XP_020946001.1 (N(G),N(G)-dimethylarginine dimethylaminohydrolase 1 isoform X1) in Sus scrofa

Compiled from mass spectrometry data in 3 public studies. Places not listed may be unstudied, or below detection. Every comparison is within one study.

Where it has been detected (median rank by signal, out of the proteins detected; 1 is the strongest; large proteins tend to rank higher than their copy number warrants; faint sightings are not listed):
muscle satellite cells  #460 of 2700 (1 study)
heart  #570 of 1700 (1 study)
skeletal muscle (thigh)  #770 of 1700 (1 study)
skeletal muscle (upper arm)  #750 of 1600 (1 study)
skeletal muscle  #940 of 1800 (2 studies, 540 to 1400)

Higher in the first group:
satellite cells isolated from skeletal muscle of 3-day-old pigs and expanded in culture; differentiated vs proliferating, DMD: 1.8-fold (n=4)